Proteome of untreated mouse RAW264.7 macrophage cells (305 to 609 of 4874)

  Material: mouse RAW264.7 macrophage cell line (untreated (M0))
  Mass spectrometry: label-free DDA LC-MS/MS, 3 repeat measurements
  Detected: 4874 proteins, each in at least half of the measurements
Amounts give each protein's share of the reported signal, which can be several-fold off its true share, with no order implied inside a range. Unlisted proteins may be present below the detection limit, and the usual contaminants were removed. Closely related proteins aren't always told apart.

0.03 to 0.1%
  Abce1 ATP-binding cassette sub-family E member 1
  Acat1 Acetyl-CoA acetyltransferase, mitochondrial
  Acly ATP-citrate synthase
  Adss2 Adenylosuccinate synthetase isozyme 2
  Ahcy Adenosylhomocysteinase
  Akr1a1 Aldo-keto reductase family 1 member A1
  Aldh18a1 Delta-1-pyrroline-5-carboxylate synthase
  Ampd2 AMP deaminase 2
  Ankmy2 Ankyrin repeat and MYND domain-containing protein 2
  Anp32b Acidic leucine-rich nuclear phosphoprotein 32 family member B
  Anxa6 Annexin A6
  Ap2b1 AP-2 complex subunit beta
  Apex1 DNA repair nuclease/redox regulator APEX1
  Aprt Adenine phosphoribosyltransferase
  Arcn1 Coatomer subunit delta
  Arhgap45 Rho GTPase-activating protein 45
  Arpc3 Actin-related protein 2/3 complex subunit 3
  Arpc4 Actin-related protein 2/3 complex subunit 4
  Asns Asparagine synthetase [glutamine-hydrolyzing]
  Atp1b3 Sodium/potassium-transporting ATPase subunit beta-3
  Atp5f1c ATP synthase F(1) complex subunit gamma, mitochondrial
  Atp5pd ATP synthase peripheral stalk subunit d, mitochondrial
  Atp5po ATP synthase peripheral stalk subunit OSCP, mitochondrial
  Atp6v1b2 V-type proton ATPase subunit B, brain isoform
  Banf1 Barrier-to-autointegration factor
  Blvra Biliverdin reductase A
  Btf3 Transcription factor BTF3
  Bysl Bystin
  Cad Multifunctional protein CAD
  Capzb F-actin-capping protein subunit beta
  Cd14 Monocyte differentiation antigen CD14
  Cd68 Macrosialin
  Cdc42 Cell division control protein 42 homolog
  Chd4 Chromodomain-helicase-DNA-binding protein 4
  Ckap4 Cytoskeleton-associated protein 4
  Ckb Creatine kinase B-type
  Clic4 Chloride intracellular channel protein 4
  Cmpk1 UMP-CMP kinase
  Cndp2 Cytosolic non-specific dipeptidase
  Copb1 Coatomer subunit beta
  Copb2 Coatomer subunit beta'
  Copg1 Coatomer subunit gamma-1
  Cox4i1 Cytochrome c oxidase subunit 4 isoform 1, mitochondrial
  Cox6b1 Cytochrome c oxidase subunit 6B1
  Crip1 Cysteine-rich protein 1
  Cse1l Exportin-2
  Ctsa Lysosomal protective protein
  Ctsb Cathepsin B
  Ctss Cathepsin S
  Cyba Cytochrome b-245 light chain
  Ddost Dolichyl-diphosphooligosaccharide--protein glycosyltransferase 48 kDa subunit
  Ddx1 ATP-dependent RNA helicase DDX1
  Ddx17 Probable ATP-dependent RNA helicase DDX17
  Dhx15 ATP-dependent RNA helicase DHX15
  Dimt1 Dimethyladenosine transferase
  Dlat Dihydrolipoyllysine-residue acetyltransferase component of pyruvate dehydrogenase complex, mitochondrial
  Dld Dihydrolipoyl dehydrogenase, mitochondrial
  Eea1 Early endosome antigen 1
  Eef1d Elongation factor 1-delta
  Efhd2 EF-hand domain-containing protein D2
  Eftud2 116 kDa U5 small nuclear ribonucleoprotein component
  Ehd1 EH domain-containing protein 1
  Ehd4 EH domain-containing protein 4
  Eif2s1 Eukaryotic translation initiation factor 2 subunit 1
  Eif2s2 Eukaryotic translation initiation factor 2 subunit 2
  Eif2s3x Eukaryotic translation initiation factor 2 subunit 3, X-linked
  Eif3c Eukaryotic translation initiation factor 3 subunit C
  Eif3e Eukaryotic translation initiation factor 3 subunit E
  Eif3l Eukaryotic translation initiation factor 3 subunit L
  Eif4a3 Eukaryotic initiation factor 4A-III
  Erp29 Endoplasmic reticulum resident protein 29
  Esd S-formylglutathione hydrolase
  Etf1 Eukaryotic peptide chain release factor subunit 1
  Etfa Electron transfer flavoprotein subunit alpha, mitochondrial
  Etfb Electron transfer flavoprotein subunit beta
  Farsb Phenylalanine--tRNA ligase beta subunit
  Fdps Farnesyl pyrophosphate synthase
  Fh Fumarate hydratase, mitochondrial
  Flnb Filamin-B
  Fmnl1 Formin-like protein 1
  Fubp1 Far upstream element-binding protein 1
  Fus RNA-binding protein FUS
  G3bp1 Ras GTPase-activating protein-binding protein 1
  Gars1 Glycine--tRNA ligase
  Gart Trifunctional purine biosynthetic protein adenosine-3
  Glg1 Golgi apparatus protein 1
  Gnb1 Guanine nucleotide-binding protein G(I)/G(S)/G(T) subunit beta-1
  Got1 Aspartate aminotransferase, cytoplasmic
  Grn Progranulin
  Gspt1 Eukaryotic peptide chain release factor GTP-binding subunit ERF3A
  H1-0 Histone H1.0
  H1-1 Histone H1.1
  H2-D1 H-2 class I histocompatibility antigen, D-D alpha chain
  Hadha Trifunctional enzyme subunit alpha, mitochondrial
  Hars1 Histidine--tRNA ligase, cytoplasmic
  Hcls1 Hematopoietic lineage cell-specific protein
  Hexb Beta-hexosaminidase subunit beta
  Hk1 Hexokinase-1
  Hk2 Hexokinase-2
  Hnrnpa0 Heterogeneous nuclear ribonucleoprotein A0
  Hnrnpul2 Heterogeneous nuclear ribonucleoprotein U-like protein 2
  Hprt1 Hypoxanthine-guanine phosphoribosyltransferase
  Immt MICOS complex subunit Mic60
  Impdh2 Inosine-5'-monophosphate dehydrogenase 2
  Ipo5 Importin-5
  Itga4 Integrin alpha-4
  Itgam Integrin alpha-M
  Itgb2 Integrin beta-2
  Khsrp Far upstream element-binding protein 2
  Lonp1 Lon protease homolog, mitochondrial
  Lpcat2 Lysophosphatidylcholine acyltransferase 2
  Lrpprc Leucine-rich PPR motif-containing protein, mitochondrial
  Lrrc59 Leucine-rich repeat-containing protein 59
  Macf1 Microtubule-actin cross-linking factor 1, isoforms 1/2/3/4
  Macroh2a1 Core histone macro-H2A.1
  Manf Mesencephalic astrocyte-derived neurotrophic factor
  Mars1 Methionine--tRNA ligase, cytoplasmic
  Matr3 Matrin-3
  Mcm3 DNA replication licensing factor MCM3
  Mcm5 DNA replication licensing factor MCM5
  Mcm6 DNA replication licensing factor MCM6
  Mcm7 DNA replication licensing factor MCM7
  Me2 NAD-dependent malic enzyme, mitochondrial
  Mki67 Proliferation marker protein Ki-67
  Mtdh Protein LYRIC
  Mthfd1 C-1-tetrahydrofolate synthase, cytoplasmic
  Mthfd1l Monofunctional C1-tetrahydrofolate synthase, mitochondrial
  Mvp Major vault protein
  Myl12b Myosin regulatory light chain 12B
  Myo1c Unconventional myosin-Ic
  Myof Myoferlin
  Naca Nascent polypeptide-associated complex subunit alpha, muscle-specific form
  Nampt Nicotinamide phosphoribosyltransferase
  Nap1l1 Nucleosome assembly protein 1-like 1
  Ncf1 Neutrophil cytosol factor 1
  Ncf2 Neutrophil cytosol factor 2
  Ndufs1 NADH-ubiquinone oxidoreductase 75 kDa subunit, mitochondrial
  Niban2 Protein Niban 2
  Nono Non-POU domain-containing octamer-binding protein
  Nop58 Nucleolar protein 58
  Nsun2 RNA cytosine C(5)-methyltransferase NSUN2
  Nudc Nuclear migration protein nudC
  Oas3 2'-5'-oligoadenylate synthase 3
  Oxct1 Succinyl-CoA:3-ketoacid coenzyme A transferase 1, mitochondrial
  Paics Bifunctional phosphoribosylaminoimidazole carboxylase/phosphoribosylaminoimidazole succinocarboxamide synthetase
  Pak2 Serine/threonine-protein kinase PAK 2
  Parp1 Poly [ADP-ribose] polymerase 1
  Pcbp2 Poly(rC)-binding protein 2
  Pck2 Phosphoenolpyruvate carboxykinase [GTP], mitochondrial
  Pdcd11 Protein RRP5 homolog
  Pdcd6ip Programmed cell death 6-interacting protein
  Pfas Phosphoribosylformylglycinamidine synthase
  Pfkp ATP-dependent 6-phosphofructokinase, platelet type
  Pla2g4a Cytosolic phospholipase A2
  Plcg2 1-phosphatidylinositol 4,5-bisphosphate phosphodiesterase gamma-2
  Pls3 Plastin-3
  Ppid Peptidyl-prolyl cis-trans isomerase D
  Ppp1ca Serine/threonine-protein phosphatase PP1-alpha catalytic subunit
  Prep Prolyl endopeptidase
  Prpf19 Pre-mRNA-processing factor 19
  Psma3 Proteasome subunit alpha type-3
  Psma4 Proteasome subunit alpha type-4
  Psma5 Proteasome subunit alpha type-5
  Psma6 Proteasome subunit alpha type-6
  Psma7 Proteasome subunit alpha type-7
  Psmb1 Proteasome subunit beta type-1
  Psmb2 Proteasome subunit beta type-2
  Psmc2 26S proteasome regulatory subunit 7
  Psmc3 26S proteasome regulatory subunit 6A
  Psmc4 26S proteasome regulatory subunit 6B
  Psmc5 26S proteasome regulatory subunit 8
  Psmc6 26S proteasome regulatory subunit 10B
  Psmd1 26S proteasome non-ATPase regulatory subunit 1
  Psmd11 26S proteasome non-ATPase regulatory subunit 11
  Psmd2 26S proteasome non-ATPase regulatory subunit 2
  Psmd3 26S proteasome non-ATPase regulatory subunit 3
  Psme1 Proteasome activator complex subunit 1
  Ptbp1 Polypyrimidine tract-binding protein 1
  Ptbp3 Polypyrimidine tract-binding protein 3
  Ptprc Receptor-type tyrosine-protein phosphatase C
  Pxn Paxillin
  Qars1 Glutamine--tRNA ligase
  Rab10 Ras-related protein Rab-10
  Rab11b Ras-related protein Rab-11B
  Rab14 Ras-related protein Rab-14
  Rab1a Ras-related protein Rab-1A
  Ranbp1 Ran-specific GTPase-activating protein
  Ranbp2 E3 SUMO-protein ligase RanBP2
  Rap1a Ras-related protein Rap-1A
  Rbbp7 Histone-binding protein RBBP7
  Rbmxl1 RNA binding motif protein, X-linked-like-1
  Rbpj Recombining binding protein suppressor of hairless
  Rpl11 Large ribosomal subunit protein uL5
  Rpl21 Large ribosomal subunit protein eL21
  Rpl22 Large ribosomal subunit protein eL22
  Rpl28 Large ribosomal subunit protein eL28
  Rpl34 Large ribosomal subunit protein eL34
  Rpl36 Large ribosomal subunit protein eL36
  Rpl38 Large ribosomal subunit protein eL38
  Rplp1 Large ribosomal subunit protein P1
  Rpn2 Dolichyl-diphosphooligosaccharide--protein glycosyltransferase subunit 2
  Rps15 Small ribosomal subunit protein uS19
  Rps23 Small ribosomal subunit protein uS12
  Rps24 Small ribosomal subunit protein eS24
  Rps25 Small ribosomal subunit protein eS25
  Rps27 Small ribosomal subunit protein eS27
  Rps28 Small ribosomal subunit protein eS28
  Rps5 Small ribosomal subunit protein uS7
  Rrbp1 Ribosome-binding protein 1
  Rtcb RNA-splicing ligase RtcB homolog
  Ruvbl1 RuvB-like 1
  Ruvbl2 RuvB-like 2
  Sf3b3 Splicing factor 3B subunit 3
  Sh3bgrl3 SH3 domain-binding glutamic acid-rich-like protein 3
  Skic8 Superkiller complex protein 8
  Snrnp200 U5 small nuclear ribonucleoprotein 200 kDa helicase
  Snrpb Small nuclear ribonucleoprotein-associated protein B
  Snrpd3 Small nuclear ribonucleoprotein Sm D3
  Snx1 Sorting nexin-1
  Snx5 Sorting nexin-5
  Srm Spermidine synthase
  Srrm2 Serine/arginine repetitive matrix protein 2
  Srrt Serrate RNA effector molecule homolog
  Srsf1 Serine/arginine-rich splicing factor 1
  Srsf7 Serine/arginine-rich splicing factor 7
  St13 Hsc70-interacting protein
  Stmn1 Stathmin
  Stom Stomatin
  Strap Serine-threonine kinase receptor-associated protein
  Stt3a Dolichyl-diphosphooligosaccharide--protein glycosyltransferase subunit STT3A
  Tardbp TAR DNA-binding protein 43
  Tfrc Transferrin receptor protein 1
  Tor3a Torsin-3A
  Tpm4 Tropomyosin alpha-4 chain
  Tpp2 Tripeptidyl-peptidase 2
  Tpr Nucleoprotein TPR
  Tpt1 Translationally-controlled tumor protein
  Trap1 Heat shock protein 75 kDa, mitochondrial
  Trim28 Transcription intermediary factor 1-beta
  Tuba4a Tubulin alpha-4A chain
  Tufm Elongation factor Tu, mitochondrial
  Ube2l3 Ubiquitin-conjugating enzyme E2 L3
  Uggt1 UDP-glucose:glycoprotein glucosyltransferase 1
  Uqcrc1 Cytochrome b-c1 complex subunit 1, mitochondrial
  Uqcrc2 Cytochrome b-c1 complex subunit 2, mitochondrial
  Uso1 General vesicular transport factor p115
  Usp14 Ubiquitin carboxyl-terminal hydrolase 14
  Vasp Vasodilator-stimulated phosphoprotein
  Vat1 Synaptic vesicle membrane protein VAT-1 homolog
  Vps35 Vacuolar protein sorting-associated protein 35
  Wars1 Tryptophan--tRNA ligase, cytoplasmic
  Xpo1 Exportin-1
  Ybx1 Y-box-binding protein 1
  Ywhab 14-3-3 protein beta/alpha
  Ywhag 14-3-3 protein gamma
  Ywhah 14-3-3 protein eta

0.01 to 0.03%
  Acadl Long-chain specific acyl-CoA dehydrogenase, mitochondrial
  Aldh9a1 4-trimethylaminobutyraldehyde dehydrogenase
  Aldoc Fructose-bisphosphate aldolase C
  Anp32e Acidic leucine-rich nuclear phosphoprotein 32 family member E
  Arhgef2 Rho guanine nucleotide exchange factor 2
  Arl8b ADP-ribosylation factor-like protein 8B
  Asph Aspartyl/asparaginyl beta-hydroxylase
  C1qbp Complement component 1 Q subcomponent-binding protein, mitochondrial
  Cacybp Calcyclin-binding protein
  Cars1 Cysteine--tRNA ligase, cytoplasmic
  Clip1 CAP-Gly domain-containing linker protein 1
  Cox5a Cytochrome c oxidase subunit 5A, mitochondrial
  Cox5b Cytochrome c oxidase subunit 5B, mitochondrial
  Ctsz Cathepsin Z
  Cyb5r3 NADH-cytochrome b5 reductase 3
  Cyfip1 Cytoplasmic FMR1-interacting protein 1
  Dek Protein DEK
  Eif3i Eukaryotic translation initiation factor 3 subunit I
  Ermp1 Endoplasmic reticulum metallopeptidase 1
  Gtf2i General transcription factor II-I
  Hsph1 Heat shock protein 105 kDa
  Huwe1 E3 ubiquitin-protein ligase HUWE1
  Inpp5d Phosphatidylinositol 3,4,5-trisphosphate 5-phosphatase 1
  Kif5b Kinesin-1 heavy chain
  Lman2 Vesicular integral-membrane protein VIP36
  M6pr Cation-dependent mannose-6-phosphate receptor
  Mcm2 DNA replication licensing factor MCM2
  Mcm4 DNA replication licensing factor MCM4
  Naa15 N-alpha-acetyltransferase 15, NatA auxiliary subunit
  Ndufa4 Cytochrome c oxidase subunit NDUFA4
  Ogdh 2-oxoglutarate dehydrogenase complex component E1
  P10404 MLV-related proviral Env polyprotein
  Pfkl ATP-dependent 6-phosphofructokinase, liver type
  Prdx5 Peroxiredoxin-5, mitochondrial
  Prps1 Ribose-phosphate pyrophosphokinase 1
  Psmc1 26S proteasome regulatory subunit 4
  Psme2 Proteasome activator complex subunit 2
  Rnpep Aminopeptidase B
  Rpl29 Large ribosomal subunit protein eL29
  Rsl1d1 Ribosomal L1 domain-containing protein 1
  Samd9l Sterile alpha motif domain-containing protein 9-like
  Samhd1 Deoxynucleoside triphosphate triphosphohydrolase SAMHD1
  Serpinb6 Serpin B6
  Sf3a1 Splicing factor 3A subunit 1
  Slc25a11 Mitochondrial 2-oxoglutarate/malate carrier protein
  Snu13 NHP2-like protein 1
  Tnpo1 Transportin-1
  Tpd52l2 Tumor protein D54
  U2af2 Splicing factor U2AF 65 kDa subunit